== Lumican (LUM), Oryctolagus cuniculus [O46379] ==

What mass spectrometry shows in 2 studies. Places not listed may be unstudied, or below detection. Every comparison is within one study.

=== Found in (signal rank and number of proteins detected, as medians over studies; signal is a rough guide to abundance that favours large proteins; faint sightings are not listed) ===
* heart left ventricle | #180 of 4300 (1 study)

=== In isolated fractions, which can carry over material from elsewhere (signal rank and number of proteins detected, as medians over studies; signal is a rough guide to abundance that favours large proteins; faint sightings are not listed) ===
* blood serum, depleted of abundant proteins (Oryctolagus cuniculus with Schistosoma japonicum) | #42 of 280 (1 study)
* blood serum, depleted of abundant proteins | #56 of 310 (1 study)